**Gallus gallus NHL repeat-containing protein 2 (NHLRC2) [Q5ZI67]**

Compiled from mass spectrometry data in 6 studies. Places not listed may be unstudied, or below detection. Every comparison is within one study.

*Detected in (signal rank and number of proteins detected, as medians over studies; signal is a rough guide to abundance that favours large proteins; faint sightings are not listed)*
bursa of Fabricius (Gallus gallus with Reticuloendotheliosis virus); rank 970 of 5600 (1 study)
DT40 cells; rank 2000 of 6100 (1 study)
chondrogenic micromass culture; rank 2200 of 5900 (1 study)
brain; rank 2800 of 6300 (1 study)
liver; rank 3100 of 5300 (1 study)
midbrain; rank 3500 of 5800 (1 study)

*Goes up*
day 15 vs day 1 of chondrogenic culture — chondrogenic micromass cultures from chicken embryonic limb bud chondroprogenitor cells — 1.8x (n=3)
day 6 vs day 1 of chondrogenic culture — chondrogenic micromass cultures from chicken embryonic limb bud chondroprogenitor cells — 1.8x (n=3)